Bacteroides thetaiotaomicron BT_0176, DNA mimic protein DMP19 C-terminal domain-containing protein

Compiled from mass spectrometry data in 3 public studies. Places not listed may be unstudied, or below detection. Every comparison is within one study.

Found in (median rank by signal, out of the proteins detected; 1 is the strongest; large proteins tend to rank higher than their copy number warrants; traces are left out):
- cultured cells — no. 1300 of 2000 (1 study)
- cultured cells (Bacteroides thetaiotaomicron with Agathobacter rectalis) — no. 1300 of 2000 (1 study)

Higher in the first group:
- mucin vs glucose as sole carbon source [Bacteroides thetaiotaomicron VPI-5482 cultures in minimal medium]: quantified only in Mucin (n=3)
- bamH deletion vs wild type [total membrane fraction of Bacteroides thetaiotaomicron VPI-5482 cultured anaerobically in rich medium]: 1.8× (n=3)